**Tc00.1047053508707.310 – Uncharacterized protein in Trypanosoma cruzi [Q4E246]**

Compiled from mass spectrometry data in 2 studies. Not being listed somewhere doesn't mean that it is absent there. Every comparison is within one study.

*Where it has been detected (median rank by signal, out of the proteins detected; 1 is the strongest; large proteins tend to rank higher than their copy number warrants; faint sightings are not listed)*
  epimastigotes — #94 of 7500 (1 study)
  trypomastigotes — #120 of 3400 (1 study)
  amastigotes — #150 of 4700 (1 study)
  cultured cells — #160 of 1900 (1 study)
  cultured cells — #200 of 1900 (1 study)

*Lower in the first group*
  amastigote vs epimastigote stage, in Trypanosoma cruzi CL Brener parasites: 1.9× (n=8)